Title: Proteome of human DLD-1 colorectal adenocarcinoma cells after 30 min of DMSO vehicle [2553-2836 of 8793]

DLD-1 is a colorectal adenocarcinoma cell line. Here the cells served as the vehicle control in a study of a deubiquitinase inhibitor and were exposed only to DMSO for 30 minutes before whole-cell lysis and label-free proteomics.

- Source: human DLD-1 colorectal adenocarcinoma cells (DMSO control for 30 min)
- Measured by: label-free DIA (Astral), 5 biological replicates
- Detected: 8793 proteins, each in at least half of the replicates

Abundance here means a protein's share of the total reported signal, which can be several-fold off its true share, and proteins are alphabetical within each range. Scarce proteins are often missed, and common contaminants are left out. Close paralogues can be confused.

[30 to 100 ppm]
Gene	Protein id	Name
AAAS	Q9NRG9	Aladin
ABCF3	Q9NUQ8	ATP-binding cassette sub-family F member 3
ACBD3	Q9H3P7	Golgi resident protein GCP60
AIFM2	Q9BRQ8	Ferroptosis suppressor protein 1
AJUBA	Q96IF1	LIM domain-containing protein ajuba
AK6	Q9Y3D8	Adenylate kinase isoenzyme 6
AKAP8L	Q9ULX6	A-kinase anchor protein 8-like
ALDH16A1	Q8IZ83	Aldehyde dehydrogenase family 16 member A1
ALDH4A1	P30038	Delta-1-pyrroline-5-carboxylate dehydrogenase, mitochondrial
ALG2	Q9H553	Alpha-1,3/1,6-mannosyltransferase ALG2
AP1S1	P61966	AP-1 complex subunit sigma-1A
AP2A2	O94973	AP-2 complex subunit alpha-2
ASF1A	Q9Y294	Histone chaperone ASF1A
ATG3	Q9NT62	Ubiquitin-like-conjugating enzyme ATG3
ATG5	Q9H1Y0	Autophagy protein 5
ATG7	O95352	Ubiquitin-like modifier-activating enzyme ATG7
ATP6AP2	O75787	Renin receptor
ATXN2	Q99700	Ataxin-2
BAIAP2L1	Q9UHR4	BAR/IMD domain-containing adapter protein 2-like 1
BAP1	Q92560	Ubiquitin carboxyl-terminal hydrolase BAP1
C19orf53	Q9UNZ5	Leydig cell tumor 10 kDa protein homolog
CAP2	P40123	Adenylyl cyclase-associated protein 2
CAV1	Q03135	Caveolin-1
CD44	P16070	CD44 antigen
CDC26	Q8NHZ8	Anaphase-promoting complex subunit CDC26
CDC27	P30260	Cell division cycle protein 27 homolog
CEP250	Q9BV73	Centrosome-associated protein CEP250
CHAMP1	Q96JM3	Chromosome alignment-maintaining phosphoprotein 1
CHMP1A	Q9HD42	Charged multivesicular body protein 1a
CLIC6	Q96NY7	Chloride intracellular channel protein 6
CMAS	Q8NFW8	N-acylneuraminate cytidylyltransferase
CNOT3	O75175	CCR4-NOT transcription complex subunit 3
CPSF2	Q9P2I0	Cleavage and polyadenylation specificity factor subunit 2
CRYZL1	O95825	Quinone oxidoreductase-like protein 1
CST3	P01034	Cystatin-C
CTPS2	Q9NRF8	CTP synthase 2
CTSZ	Q9UBR2	Cathepsin Z
CWC15	Q9P013	Spliceosome-associated protein CWC15 homolog
DCTN6	O00399	Dynactin subunit 6
DCXR	Q7Z4W1	L-xylulose reductase
DDI2	Q5TDH0	Protein DDI1 homolog 2
DEGS1	O15121	Sphingolipid delta(4)-desaturase DES1
DENND10	Q8TCE6	DENN domain-containing protein 10
DENND4C	Q5VZ89	DENN domain-containing protein 4C
DERA	Q9Y315	Deoxyribose-phosphate aldolase
DHX16	O60231	Pre-mRNA-splicing factor ATP-dependent RNA helicase DHX16
DNAJB6	O75190	DnaJ homolog subfamily B member 6
DNAJC13	O75165	DnaJ homolog subfamily C member 13
DSC2	Q02487	Desmocollin-2
DTD1	Q8TEA8	D-aminoacyl-tRNA deacylase 1
EDC3	Q96F86	Enhancer of mRNA-decapping protein 3
EED	O75530	Polycomb protein EED
EIF1AD	Q8N9N8	Probable RNA-binding protein EIF1AD
EIF4E2	O60573	Eukaryotic translation initiation factor 4E type 2
EIF4G3	O43432	Eukaryotic translation initiation factor 4 gamma 3
ELOA	Q14241	Elongin-A
ELOF1	P60002	Transcription elongation factor 1 homolog
ELP2	Q6IA86	Elongator complex protein 2
EMC8	O43402	ER membrane protein complex subunit 8
ENDOD1	O94919	Endonuclease domain-containing 1 protein
ERGIC3	Q9Y282	Endoplasmic reticulum-Golgi intermediate compartment protein 3
EXOSC1	Q9Y3B2	Exosome complex component CSL4
EXOSC5	Q9NQT4	Exosome complex component RRP46
FADD	Q13158	FAS-associated death domain protein
FAR1	Q8WVX9	Fatty acyl-CoA reductase 1
FBXO22	Q8NEZ5	F-box only protein 22
FDX1	P10109	Adrenodoxin, mitochondrial
FIP1L1	Q6UN15	Pre-mRNA 3'-end-processing factor FIP1
FKBP5	Q13451	Peptidyl-prolyl cis-trans isomerase FKBP5
FMR1	Q06787	Fragile X messenger ribonucleoprotein 1
FN3K	Q9H479	Fructosamine-3-kinase
FTL	P02792	Ferritin light chain
FUCA2	Q9BTY2	Plasma alpha-L-fucosidase
GALNT2	Q10471	Polypeptide N-acetylgalactosaminyltransferase 2
GALNT7	Q86SF2	N-acetylgalactosaminyltransferase 7
GATAD2A	Q86YP4	Transcriptional repressor p66-alpha
GCC2	Q8IWJ2	GRIP and coiled-coil domain-containing protein 2
GGA3	Q9NZ52	ADP-ribosylation factor-binding protein GGA3
GMPPA	Q96IJ6	Mannose-1-phosphate guanylyltransferase regulatory subunit alpha
GNAQ	P50148	Guanine nucleotide-binding protein G(q) subunit alpha
GOLGA3	Q08378	Golgin subfamily A member 3
GOLGB1	Q14789	Golgin subfamily B member 1
GOLIM4	O00461	Golgi integral membrane protein 4
GOLPH3	Q9H4A6	Golgi phosphoprotein 3
GOLPH3L	Q9H4A5	Golgi phosphoprotein 3-like
GTF2B	Q00403	Transcription initiation factor IIB
GTPBP6	O43824	Putative GTP-binding protein 6
HACL1	Q9UJ83	2-hydroxyacyl-CoA lyase 1
HAGH	Q16775	Hydroxyacylglutathione hydrolase, mitochondrial
IKBIP	Q70UQ0	Inhibitor of nuclear factor kappa-B kinase-interacting protein
IMPA1	P29218	Inositol monophosphatase 1
IMPDH1	P20839	Inosine-5'-monophosphate dehydrogenase 1
ITGA6	P23229	Integrin alpha-6
ITGAV	P06756	Integrin alpha-V
KGD4	P82909	Alpha-ketoglutarate dehydrogenase component 4
KIF2C	Q99661	Kinesin-like protein KIF2C
L1RE1	Q9UN81	LINE-1 retrotransposable element ORF1 protein
LAMB1	P07942	Laminin subunit beta-1
LAMP2	P13473	Lysosome-associated membrane glycoprotein 2
LNPEP	Q9UIQ6	Leucyl-cystinyl aminopeptidase
LPCAT1	Q8NF37	Lysophosphatidylcholine acyltransferase 1
MAP1S	Q66K74	Microtubule-associated protein 1S
MAP7	Q14244	Ensconsin
MAPK3	P27361	Mitogen-activated protein kinase 3
MARK2	Q7KZI7	Serine/threonine-protein kinase MARK2
MAZ	P56270	Myc-associated zinc finger protein
MCMBP	Q9BTE3	Mini-chromosome maintenance complex-binding protein
MDN1	Q9NU22	Midasin
MIA2	Q96PC5	Melanoma inhibitory activity protein 2
MLYCD	O95822	Malonyl-CoA decarboxylase, mitochondrial
MMAB	Q96EY8	Corrinoid adenosyltransferase MMAB
MMGT1	Q8N4V1	ER membrane protein complex subunit 5
MPC2	O95563	Mitochondrial pyruvate carrier 2
MPZL1	O95297	Myelin protein zero-like protein 1
MRPL19	P49406	Large ribosomal subunit protein bL19m
MRPL30	Q8TCC3	Large ribosomal subunit protein uL30m
MRPL37	Q9BZE1	Large ribosomal subunit protein mL37
MRPL45	Q9BRJ2	Large ribosomal subunit protein mL45
MRPL47	Q9HD33	Large ribosomal subunit protein uL29m
MRPL54	Q6P161	Large ribosomal subunit protein mL54
MRPL58	Q14197	Large ribosomal subunit protein mL62
MRPS18A	Q9NVS2	Large ribosomal subunit protein mL66
MRPS2	Q9Y399	Small ribosomal subunit protein uS2m
MRPS25	P82663	Small ribosomal subunit protein mS25
MRPS26	Q9BYN8	Small ribosomal subunit protein mS26
MRPS28	Q9Y2Q9	Small ribosomal subunit protein bS1m
MSTO1	Q9BUK6	Protein misato homolog 1
MT-CO3	P00414	Cytochrome c oxidase subunit 3
MT-CYB	P00156	Cytochrome b
MTA2	O94776	Metastasis-associated protein MTA2
MTIF2	P46199	Translation initiation factor IF-2, mitochondrial
MVD	P53602	Diphosphomevalonate decarboxylase
MVK	Q03426	Mevalonate kinase
MYO18A	Q92614	Unconventional myosin-XVIIIa
MYO5B	Q9ULV0	Unconventional myosin-Vb
NAA20	P61599	N-alpha-acetyltransferase 20
NAA25	Q14CX7	N-alpha-acetyltransferase 25, NatB auxiliary subunit
NCDN	Q9UBB6	Neurochondrin
NCK1	P16333	SH2/SH3 adapter protein NCK1
NCSTN	Q92542	Nicastrin
NDC80	O14777	Kinetochore protein NDC80 homolog
NDUFA7	O95182	NADH dehydrogenase [ubiquinone] 1 alpha subcomplex subunit 7
NDUFC2	O95298	NADH dehydrogenase [ubiquinone] 1 subunit C2
NEDD8	Q15843	Ubiquitin-like protein NEDD8
NEK9	Q8TD19	Serine/threonine-protein kinase Nek9
NELFCD	Q8IXH7	Negative elongation factor C/D
NELFE	P18615	Negative elongation factor E
NGDN	Q8NEJ9	Neuroguidin
NIPSNAP3A	Q9UFN0	Protein NipSnap homolog 3A
NIT1	Q86X76	Deaminated glutathione amidase
NNMT	P40261	Nicotinamide N-methyltransferase
NOB1	Q9ULX3	RNA-binding protein NOB1
NR2F2	P24468	COUP transcription factor 2
NT5C	Q8TCD5	5'(3')-deoxyribonucleotidase, cytosolic type
NUDT1	P36639	Oxidized purine nucleoside triphosphate hydrolase
NUDT2	P50583	Bis(5'-nucleosyl)-tetraphosphatase [asymmetrical]
NUP160	Q12769	Nuclear pore complex protein Nup160
OGA	O60502	Protein O-GlcNAcase
OLR1	P78380	Oxidized low-density lipoprotein receptor 1
PAM16	Q9Y3D7	Mitochondrial import inner membrane translocase subunit TIM16
PATJ	Q8NI35	InaD-like protein
PBRM1	Q86U86	Protein polybromo-1
PBXIP1	Q96AQ6	Pre-B-cell leukemia transcription factor-interacting protein 1
PDHX	O00330	Pyruvate dehydrogenase protein X component, mitochondrial
PDRG1	Q9NUG6	p53 and DNA damage-regulated protein 1
PHF2	O75151	Lysine-specific demethylase PHF2
PHF6	Q8IWS0	PHD finger protein 6
PHF8	Q9UPP1	Histone lysine demethylase PHF8
PITHD1	Q9GZP4	PITH domain-containing protein 1
PLD3	Q8IV08	5'-3' exonuclease PLD3
POLDIP3	Q9BY77	Polymerase delta-interacting protein 3
POLR1E	Q9GZS1	DNA-directed RNA polymerase I subunit RPA49
POLR2A	P24928	DNA-directed RNA polymerase II subunit RPB1
POLR2D	O15514	DNA-directed RNA polymerase II subunit RPB4
POLR2L	P62875	DNA-directed RNA polymerases I, II, and III subunit RPABC5
POLR3A	O14802	DNA-directed RNA polymerase III subunit RPC1
PON2	Q15165	Serum paraoxonase/arylesterase 2
POP1	Q99575	Ribonucleases P/MRP protein subunit POP1
PPCS	Q9HAB8	Phosphopantothenate--cysteine ligase
PPP2R5C	Q13362	Serine/threonine-protein phosphatase 2A 56 kDa regulatory subunit gamma isoform
PPP4R3A	Q6IN85	Serine/threonine-protein phosphatase 4 regulatory subunit 3A
PPP6R1	Q9UPN7	Serine/threonine-protein phosphatase 6 regulatory subunit 1
PREB	Q9HCU5	Guanine nucleotide-exchange factor SEC12
PRKAA1	Q13131	5'-AMP-activated protein kinase catalytic subunit alpha-1
PRKAB1	Q9Y478	5'-AMP-activated protein kinase subunit beta-1
PRRC2A	P48634	Protein PRRC2A
PSMG2	Q969U7	Proteasome assembly chaperone 2
PUM1	Q14671	Pumilio homolog 1
PUM2	Q8TB72	Pumilio homolog 2
PUS7	Q96PZ0	Pseudouridylate synthase 7 homolog
PYCR3	Q53H96	Pyrroline-5-carboxylate reductase 3
RAB17	Q9H0T7	Ras-related protein Rab-17
RAB5B	P61020	Ras-related protein Rab-5B
RABEP2	Q9H5N1	Rab GTPase-binding effector protein 2
RALB	P11234	Ras-related protein Ral-B
RAP1A	P62834	Ras-related protein Rap-1A
RBM22	Q9NW64	Pre-mRNA-splicing factor RBM22
RBM27	Q9P2N5	RNA-binding protein 27
RBM47	A0AV96	RNA-binding protein 47
RELA	Q04206	Transcription factor p65
RHOT1	Q8IXI2	Mitochondrial Rho GTPase 1
RHPN2	Q8IUC4	Rhophilin-2
RIC8A	Q9NPQ8	Chaperone Ric-8A
RNF114	Q9Y508	E3 ubiquitin-protein ligase RNF114
RNF20	Q5VTR2	E3 ubiquitin-protein ligase BRE1A
RNF213	Q63HN8	E3 ubiquitin-protein ligase RNF213
RPS6KB1	P23443	Ribosomal protein S6 kinase beta-1
RTKN	Q9BST9	Rhotekin
RUFY1	Q96T51	RUN and FYVE domain-containing protein 1
SCD5	Q86SK9	Stearoyl-CoA desaturase 5
SCFD1	Q8WVM8	Sec1 family domain-containing protein 1
SCLY	Q96I15	Selenocysteine lyase
SCYL1	Q96KG9	N-terminal kinase-like protein
SDSL	Q96GA7	Serine dehydratase-like
SEC16A	O15027	Protein transport protein Sec16A
SENP3	Q9H4L4	Sentrin-specific protease 3
SETD7	Q8WTS6	Histone-lysine N-methyltransferase SETD7
SH2B1	Q9NRF2	SH2B adapter protein 1
SKIC8	Q9GZS3	Superkiller complex protein 8
SLBP	Q14493	Histone RNA hairpin-binding protein
SLC12A6	Q9UHW9	Solute carrier family 12 member 6
SLC31A1	O15431	High affinity copper uptake protein 1
SLC38A1	Q9H2H9	Sodium-coupled neutral amino acid symporter 1
SMARCC2	Q8TAQ2	SWI/SNF complex subunit SMARCC2
SMNDC1	O75940	Survival of motor neuron-related-splicing factor 30
SNRNP27	Q8WVK2	U4/U6.U5 small nuclear ribonucleoprotein 27 kDa protein
SNX9	Q9Y5X1	Sorting nexin-9
SPAG7	O75391	Sperm-associated antigen 7
SPOUT1	Q5T280	28S rRNA (uridine-N(3))-methyltransferase
SRC	P12931	Proto-oncogene tyrosine-protein kinase Src
SRXN1	Q9BYN0	Sulfiredoxin-1
SSU72	Q9NP77	RNA polymerase II subunit A C-terminal domain phosphatase SSU72
STAMBP	O95630	STAM-binding protein
STIM1	Q13586	Stromal interaction molecule 1
STK26	Q9P289	Serine/threonine-protein kinase 26
SULT2B1	O00204	Sulfotransferase 2B1
SUPT4H1	P63272	Transcription elongation factor SPT4
SUPV3L1	Q8IYB8	ATP-dependent RNA helicase SUPV3L1, mitochondrial
SVIL	O95425	Supervillin
TAF10	Q12962	Transcription initiation factor TFIID subunit 10
TEX264	Q9Y6I9	Testis-expressed protein 264
TIA1	P31483	Cytotoxic granule associated RNA binding protein TIA1
TM9SF1	O15321	Transmembrane 9 superfamily member 1
TM9SF2	Q99805	Transmembrane 9 superfamily member 2
TMEM167A	Q8TBQ9	Protein kish-A
TMEM41A	Q96HV5	Transmembrane protein 41A
TNFRSF10A	O00220	Tumor necrosis factor receptor superfamily member 10A
TOM1L1	O75674	TOM1-like protein 1
TP53BP1	Q12888	TP53-binding protein 1
TPRKB	Q9Y3C4	EKC/KEOPS complex subunit TPRKB
TRIM16	O95361	Tripartite motif-containing protein 16
TRIP11	Q15643	Thyroid receptor-interacting protein 11
TRNT1	Q96Q11	CCA tRNA nucleotidyltransferase 1, mitochondrial
TRUB1	Q8WWH5	Pseudouridylate synthase TRUB1
TSG101	Q99816	Tumor susceptibility gene 101 protein
TSR2	Q969E8	Pre-rRNA-processing protein TSR2 homolog
TTC17	Q96AE7	Tetratricopeptide repeat protein 17
UAP1L1	Q3KQV9	UDP-N-acetylhexosamine pyrophosphorylase-like protein 1
UBAC2	Q8NBM4	Ubiquitin-associated domain-containing protein 2
UBAP2	Q5T6F2	Ubiquitin-associated protein 2
UBE2L6	O14933	Ubiquitin/ISG15-conjugating enzyme E2 L6
UBE2Z	Q9H832	Ubiquitin-conjugating enzyme E2 Z
UBE3A	Q05086	Ubiquitin-protein ligase E3A
UBFD1	O14562	Ubiquitin domain-containing protein UBFD1
UBR7	Q8N806	Putative E3 ubiquitin-protein ligase UBR7
UBXN7	O94888	UBX domain-containing protein 7
UHRF1	Q96T88	E3 ubiquitin-protein ligase UHRF1
UNC45A	Q9H3U1	Protein unc-45 homolog A
UPP1	Q16831	Uridine phosphorylase 1
URM1	Q9BTM9	Ubiquitin-related modifier 1
USP22	Q9UPT9	Ubiquitin carboxyl-terminal hydrolase 22
VAC14	Q08AM6	Protein VAC14 homolog
VMP1	Q96GC9	Vacuole membrane protein 1
VPS33B	Q9H267	Vacuolar protein sorting-associated protein 33B
VPS45	Q9NRW7	Vacuolar protein sorting-associated protein 45
WASHC2C	Q9Y4E1	WASH complex subunit 2C
WBP2	Q969T9	WW domain-binding protein 2
WDR36	Q8NI36	WD repeat-containing protein 36
WDR46	O15213	WD repeat-containing protein 46
WDR74	Q6RFH5	WD repeat-containing protein 74
XAB2	Q9HCS7	Pre-mRNA-splicing factor SYF1
YIPF3	Q9GZM5	Protein YIPF3
ZC3H14	Q6PJT7	Zinc finger CCCH domain-containing protein 14
ZNG1B	Q8IUF1	Zinc-regulated GTPase metalloprotein activator 1B